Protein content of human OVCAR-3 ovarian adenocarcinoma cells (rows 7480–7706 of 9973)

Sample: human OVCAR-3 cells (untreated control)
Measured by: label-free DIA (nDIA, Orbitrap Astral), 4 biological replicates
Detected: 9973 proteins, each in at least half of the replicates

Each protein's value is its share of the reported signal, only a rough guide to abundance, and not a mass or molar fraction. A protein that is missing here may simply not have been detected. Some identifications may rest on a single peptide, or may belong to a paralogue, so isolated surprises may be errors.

| symbol | name | amount (ppm) |
| --- | --- | --- |
| NCR3LG1 | Natural cytotoxicity triggering receptor 3 ligand 1 | 6.3 |
| ICE1 | Little elongation complex subunit 1 | 6.3 |
| ZFHX4 | Zinc finger homeobox protein 4 | 6.3 |
| CDC6 | Cell division control protein 6 homolog | 6.3 |
| GARRE1 | Granule associated Rac and RHOG effector protein 1 | 6.3 |
| FBXO42 | F-box only protein 42 | 6.3 |
| CEP85L | Centrosomal protein of 85 kDa-like | 6.3 |
| LARP6 | La-related protein 6 | 6.3 |
| ROGDI | Protein rogdi homolog | 6.3 |
| SNTG1 | Gamma-1-syntrophin | 6.3 |
| CCNL1 | Cyclin-L1 | 6.3 |
| AMD1 | S-adenosylmethionine decarboxylase proenzyme | 6.3 |
| TMEM59 | Transmembrane protein 59 | 6.3 |
| NAT9 | Alpha/beta-tubulin-N-acetyltransferase 9 | 6.3 |
| RAD54L2 | Helicase ARIP4 | 6.3 |
| DENND11 | DENN domain-containing protein 11 | 6.3 |
| TIMP1 | Metalloproteinase inhibitor 1 | 6.3 |
| CUEDC1 | CUE domain-containing protein 1 | 6.3 |
| MAP2K5 | Dual specificity mitogen-activated protein kinase kinase 5 | 6.3 |
| KRT81 | Keratin, type II cuticular Hb1 | 6.2 |
| SLC20A1 | Sodium-dependent phosphate transporter 1 | 6.2 |
| WBP4 | WW domain-binding protein 4 | 6.2 |
| CDC42EP3 | Cdc42 effector protein 3 | 6.2 |
| NTAN1 | Protein N-terminal asparagine amidohydrolase | 6.2 |
| SULT1A3/SULT1A4 | Sulfotransferase 1A3 | 6.2 |
| SVIP | Small VCP/p97-interacting protein | 6.2 |
| GDPGP1 | GDP-D-glucose phosphorylase 1 | 6.2 |
| ITM2B | Integral membrane protein 2B | 6.2 |
| FBXL20 | F-box/LRR-repeat protein 20 | 6.2 |
| KLF3 | Krueppel-like factor 3 | 6.2 |
| DHDDS | Dehydrodolichyl diphosphate synthase complex subunit DHDDS | 6.2 |
| FEM1C | Protein fem-1 homolog C | 6.2 |
| NAA80 | N-alpha-acetyltransferase 80 | 6.2 |
| OTUB2 | Ubiquitin thioesterase OTUB2 | 6.2 |
| PELI1 | E3 ubiquitin-protein ligase pellino homolog 1 | 6.2 |
| AUTS2 | Autism susceptibility gene 2 protein | 6.2 |
| UST | Uronyl 2-sulfotransferase | 6.2 |
| CWF19L2 | CWF19-like protein 2 | 6.2 |
| FRAS1 | Extracellular matrix organizing protein FRAS1 | 6.2 |
| ATF2 | Cyclic AMP-dependent transcription factor ATF-2 | 6.2 |
| NEK6 | Serine/threonine-protein kinase Nek6 | 6.2 |
| FOXP4 | Forkhead box protein P4 | 6.2 |
| CDK10 | Cyclin-dependent kinase 10 | 6.2 |
| TLCD4 | TLC domain-containing protein 4 | 6.2 |
| CDPF1 | Cysteine-rich DPF motif domain-containing protein 1 | 6.2 |
| CCDC92 | Coiled-coil domain-containing protein 92 | 6.2 |
| GNAO1 | Guanine nucleotide-binding protein G(o) subunit alpha | 6.2 |
| OGG1 | N-glycosylase/DNA lyase | 6.2 |
| TTL | Tubulin--tyrosine ligase | 6.2 |
| KAT6A | Histone acetyltransferase KAT6A | 6.1 |
| ARHGAP21 | Rho GTPase-activating protein 21 | 6.1 |
| NATD1 | Protein NATD1 | 6.1 |
| IRF9 | Interferon regulatory factor 9 | 6.1 |
| PIGQ | Phosphatidylinositol N-acetylglucosaminyltransferase subunit Q | 6.1 |
| ARL5A | ADP-ribosylation factor-like protein 5A | 6.1 |
| TREX1 | Three-prime repair exonuclease 1 | 6.1 |
| MED7 | Mediator of RNA polymerase II transcription subunit 7 | 6.1 |
| YY2 | Transcription factor YY2 | 6.1 |
| FBXW8 | F-box/WD repeat-containing protein 8 | 6.1 |
| CNOT8 | CCR4-NOT transcription complex subunit 8 | 6.1 |
| FOXRED2 | FAD-dependent oxidoreductase domain-containing protein 2 | 6.1 |
| METTL17 | Ribosome assembly protein METTL17, mitochondrial | 6.1 |
| TMEM231 | Transmembrane protein 231 | 6.1 |
| NUDT11 | Diphosphoinositol polyphosphate phosphohydrolase 3-beta | 6.1 |
| REST | RE1-silencing transcription factor | 6.1 |
| P2RY2 | P2Y purinoceptor 2 | 6.1 |
| SPINDOC | Spindlin interactor and repressor of chromatin-binding protein | 6.1 |
| CASZ1 | Zinc finger protein castor homolog 1 | 6.1 |
| IGSF9 | Protein turtle homolog A | 6.1 |
| CTBS | Di-N-acetylchitobiase | 6.1 |
| ABHD17A | Alpha/beta hydrolase domain-containing protein 17A | 6.1 |
| ANKH | Mineralization regulator ANKH | 6.1 |
| PATZ1 | POZ-, AT hook-, and zinc finger-containing protein 1 | 6.1 |
| ST7L | Suppressor of tumorigenicity 7 protein-like | 6 |
| PRR12 | Proline-rich protein 12 | 6 |
| KRT9 | Keratin, type I cytoskeletal 9 | 6 |
| NXT1 | NTF2-related export protein 1 | 6 |
| SLC38A7 | Sodium-coupled neutral amino acid transporter 7 | 6 |
| STIM2 | Stromal interaction molecule 2 | 6 |
| GAS2L1 | GAS2-like protein 1 | 6 |
| CNTLN | Centlein | 6 |
| AP5Z1 | AP-5 complex subunit zeta-1 | 6 |
| USP38 | Ubiquitin carboxyl-terminal hydrolase 38 | 6 |
| STIL | SCL-interrupting locus protein | 6 |
| ABCC3 | ATP-binding cassette sub-family C member 3 | 6 |
| ZNHIT3 | Zinc finger HIT domain-containing protein 3 | 6 |
| SH3GL3 | Endophilin-A3 | 6 |
| KANSL2 | KAT8 regulatory NSL complex subunit 2 | 6 |
| SLC6A6 | Sodium- and chloride-dependent taurine transporter | 6 |
| BMPR2 | Bone morphogenetic protein receptor type-2 | 6 |
| DHX32 | Putative pre-mRNA-splicing factor ATP-dependent RNA helicase DHX32 | 6 |
| GRK3 | G protein-coupled receptor kinase 3 | 6 |
| CSRNP1 | Cysteine/serine-rich nuclear protein 1 | 6 |
| FRK | Tyrosine-protein kinase FRK | 6 |
| RNASEH1 | Ribonuclease H1 | 6 |
| BIRC5 | Baculoviral IAP repeat-containing protein 5 | 6 |
| IQCB1 | IQ calmodulin-binding motif-containing protein 1 | 6 |
| ZFAND5 | AN1-type zinc finger protein 5 | 6 |
| RGCC | Regulator of cell cycle RGCC | 6 |
| KAT6B | Histone acetyltransferase KAT6B | 6 |
| ABCA3 | Phospholipid-transporting ATPase ABCA3 | 6 |
| NAAA | N-acylethanolamine-hydrolyzing acid amidase | 6 |
| TPST1 | Protein-tyrosine sulfotransferase 1 | 6 |
| EXTL3 | Exostosin-like 3 | 6 |
| PIAS4 | E3 SUMO-protein ligase PIAS4 | 6 |
| KAT5 | Histone acetyltransferase KAT5 | 6 |
| HSPA1L | Heat shock 70 kDa protein 1-like | 6 |
| MICB | MHC class I polypeptide-related sequence B | 6 |
| DYNC2LI1 | Cytoplasmic dynein 2 light intermediate chain 1 | 6 |
| GPR180 | Integral membrane protein GPR180 | 6 |
| TRAF7 | E3 ubiquitin-protein ligase TRAF7 | 5.9 |
| YIPF1 | Protein YIPF1 | 5.9 |
| CLK4 | Dual specificity protein kinase CLK4 | 5.9 |
| XPR1 | Solute carrier family 53 member 1 | 5.9 |
| ATXN1L | Ataxin-1-like | 5.9 |
| FAM3A | Protein FAM3A | 5.9 |
| CARD16 | Caspase recruitment domain-containing protein 16 | 5.9 |
| CPTP | Ceramide-1-phosphate transfer protein | 5.9 |
| HELB | DNA helicase B | 5.9 |
| MAN2A2 | Alpha-mannosidase 2x | 5.9 |
| ARID3A | AT-rich interactive domain-containing protein 3A | 5.9 |
| SMTN | Smoothelin | 5.9 |
| JADE1 | Protein Jade-1 | 5.9 |
| NAV1 | Neuron navigator 1 | 5.9 |
| KRIT1 | Krev interaction trapped protein 1 | 5.9 |
| ZNF516 | Zinc finger protein 516 | 5.9 |
| CDT1 | DNA replication factor Cdt1 | 5.9 |
| STX19 | Syntaxin-19 | 5.9 |
| SRGAP3 | SLIT-ROBO Rho GTPase-activating protein 3 | 5.9 |
| PROSER1 | Proline and serine-rich protein 1 | 5.9 |
| SLC6A8 | Sodium- and chloride-dependent creatine transporter 1 | 5.9 |
| TMEM161A | Transmembrane protein 161A | 5.9 |
| MINDY2 | Ubiquitin carboxyl-terminal hydrolase MINDY-2 | 5.9 |
| C2CD3 | C2 domain-containing protein 3 | 5.9 |
| BTBD9 | BTB/POZ domain-containing protein 9 | 5.9 |
| MFSD6 | Major facilitator superfamily domain-containing protein 6 | 5.9 |
| CCDC88A | Girdin | 5.9 |
| BMP7 | Bone morphogenetic protein 7 | 5.9 |
| SERPINB7 | Serpin B7 | 5.9 |
| TOPORS | E3 ubiquitin-protein ligase Topors | 5.8 |
| GORAB | RAB6-interacting golgin | 5.8 |
| CNKSR1 | Connector enhancer of kinase suppressor of ras 1 | 5.8 |
| EYA2 | Protein phosphatase EYA2 | 5.8 |
| ASTE1 | Single-strand DNA endonuclease ASTE1 | 5.8 |
| NUFIP1 | FMR1-interacting protein NUFIP1 | 5.8 |
| NANOS1 | Nanos homolog 1 | 5.8 |
| BRMS1L | Breast cancer metastasis-suppressor 1-like protein | 5.8 |
| ZZZ3 | ZZ-type zinc finger-containing protein 3 | 5.8 |
| RPS6KA5 | Ribosomal protein S6 kinase alpha-5 | 5.8 |
| FDX2 | Ferredoxin-2, mitochondrial | 5.8 |
| DPH7 | Diphthine methyltransferase | 5.8 |
| HDAC11 | Histone deacetylase 11 | 5.8 |
| CNNM2 | Metal transporter CNNM2 | 5.8 |
| ADAT3 | Probable inactive tRNA-specific adenosine deaminase-like protein 3 | 5.8 |
| ZHX1 | Zinc fingers and homeoboxes protein 1 | 5.8 |
| IL1R1 | Interleukin-1 receptor type 1 | 5.8 |
| ZNF428 | Zinc finger protein 428 | 5.8 |
| MARCHF6 | E3 ubiquitin-protein ligase MARCHF6 | 5.8 |
| HIGD2A | HIG1 domain family member 2A, mitochondrial | 5.8 |
| PEX10 | Peroxisome biogenesis factor 10 | 5.8 |
| GCNT1 | Beta-1,3-galactosyl-O-glycosyl-glycoprotein beta-1,6-N-acetylglucosaminyltransferase | 5.8 |
| CEP128 | Centrosomal protein of 128 kDa | 5.8 |
| VANGL2 | Vang-like protein 2 | 5.8 |
| MLH3 | DNA mismatch repair protein Mlh3 | 5.8 |
| PPP1R12B | Protein phosphatase 1 regulatory subunit 12B | 5.8 |
| BBS4 | BBSome complex member BBS4 | 5.8 |
| CTIF | CBP80/20-dependent translation initiation factor | 5.8 |
| RAB28 | Ras-related protein Rab-28 | 5.8 |
| HERPUD1 | Homocysteine-responsive endoplasmic reticulum-resident ubiquitin-like domain member 1 protein | 5.8 |
| POMT1 | Protein O-mannosyl-transferase 1 | 5.8 |
| CYP27B1 | 25-hydroxyvitamin D-1 alpha hydroxylase, mitochondrial | 5.8 |
| SGO1 | Shugoshin 1 | 5.8 |
| TPGS1 | Tubulin polyglutamylase complex subunit 1 | 5.8 |
| MANEA | Glycoprotein endo-alpha-1,2-mannosidase | 5.7 |
| ENGASE | Cytosolic endo-beta-N-acetylglucosaminidase | 5.7 |
| CCDC85B | Coiled-coil domain-containing protein 85B | 5.7 |
| TRIM37 | E3 ubiquitin-protein ligase TRIM37 | 5.7 |
| CA12 | Carbonic anhydrase 12 | 5.7 |
| COL6A1 | Collagen alpha-1(VI) chain | 5.7 |
| MLXIP | MLX-interacting protein | 5.7 |
| DNAJC25 | DnaJ homolog subfamily C member 25 | 5.7 |
| SORCS2 | VPS10 domain-containing receptor SorCS2 | 5.7 |
| CRIPT | Cysteine-rich PDZ-binding protein | 5.7 |
| SLC19A2 | Thiamine transporter 1 | 5.7 |
| RPAIN | RPA-interacting protein | 5.7 |
| MLPH | Melanophilin | 5.7 |
| ACP6 | Lysophosphatidic acid phosphatase type 6 | 5.7 |
| NABP2 | SOSS complex subunit B1 | 5.7 |
| GCAT | 2-amino-3-ketobutyrate coenzyme A ligase, mitochondrial | 5.7 |
| ZBED5 | Zinc finger BED domain-containing protein 5 | 5.7 |
| NACC2 | Nucleus accumbens-associated protein 2 | 5.7 |
| ZBTB7A | Zinc finger and BTB domain-containing protein 7A | 5.7 |
| TMTC1 | Protein O-mannosyl-transferase TMTC1 | 5.7 |
| ATXN7 | Ataxin-7 | 5.7 |
| PHACTR2 | Phosphatase and actin regulator 2 | 5.7 |
| FKRP | Ribitol 5-phosphate transferase FKRP | 5.7 |
| CDCA3 | Cell division cycle-associated protein 3 | 5.7 |
| MSL1 | Male-specific lethal 1 homolog | 5.7 |
| MSL3 | MSL complex subunit 3 | 5.7 |
| ZNF451 | E3 SUMO-protein ligase ZNF451 | 5.7 |
| AFF1 | AF4/FMR2 family member 1 | 5.7 |
| EML1 | Echinoderm microtubule-associated protein-like 1 | 5.7 |
| SYTL2 | Synaptotagmin-like protein 2 | 5.7 |
| KIAA1549 | UPF0606 protein KIAA1549 | 5.7 |
| ZNF865 | Zinc finger protein 865 | 5.7 |
| TMEM184C | Transmembrane protein 184C | 5.6 |
| SRCIN1 | SRC kinase signaling inhibitor 1 | 5.6 |
| APBB1IP | Amyloid beta A4 precursor protein-binding family B member 1-interacting protein | 5.6 |
| GRHL1 | Grainyhead-like protein 1 homolog | 5.6 |
| CGNL1 | Cingulin-like protein 1 | 5.6 |
| OGFRL1 | Opioid growth factor receptor-like protein 1 | 5.6 |
| TCEAL1 | Transcription elongation factor A protein-like 1 | 5.6 |
| DYNLT2B | Dynein light chain Tctex-type protein 2B | 5.6 |
| BAZ2B | Bromodomain adjacent to zinc finger domain protein 2B | 5.6 |
| RAPGEF3 | Rap guanine nucleotide exchange factor 3 | 5.6 |
| COL5A1 | Collagen alpha-1(V) chain | 5.6 |
| FRS2 | Fibroblast growth factor receptor substrate 2 | 5.6 |
| ZFP30 | Zinc finger protein 30 homolog | 5.6 |
| AMN1 | Protein AMN1 homolog | 5.6 |
| CEP135 | Centrosomal protein of 135 kDa | 5.6 |
| SREBF2 | Sterol regulatory element-binding protein 2 | 5.6 |
| TIFA | TRAF-interacting protein with FHA domain-containing protein A | 5.6 |
| AASDH | Beta-alanine-activating enzyme | 5.6 |
| ADARB1 | Double-stranded RNA-specific editase 1 | 5.6 |
| IFRD1 | Interferon-related developmental regulator 1 | 5.6 |
| AKIRIN1 | Akirin-1 | 5.6 |
| FANCG | Fanconi anemia group G protein | 5.6 |